== ARL2 (ADP-ribosylation factor-like protein 2), Bos taurus [Q2TA37] ==

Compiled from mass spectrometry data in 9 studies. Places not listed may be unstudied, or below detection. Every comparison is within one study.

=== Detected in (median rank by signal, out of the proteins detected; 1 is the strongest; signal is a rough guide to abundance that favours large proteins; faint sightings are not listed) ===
  soft palate epithelial cells (Bos taurus with Foot-and-mouth disease virus)	#570 of 2400 (1 study)
  myoblasts	#810 of 4800 (1 study)
  submandibular gland	#1100 of 3100 (1 study)
  granulosa cells	#2000 of 4100 (1 study)
  arcuate nucleus	#2000 of 4300 (1 study)
  kidney	#2300 of 5200 (1 study)
  sperm	#1700 of 2500 (1 study)
  anterior pituitary	#2500 of 3800 (1 study)

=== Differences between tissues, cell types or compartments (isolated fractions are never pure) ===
  insoluble fraction of lens cortex fiber cells from bovine lenses | outer cortex region 2 vs inner cortex | 1.6× lower (n=4)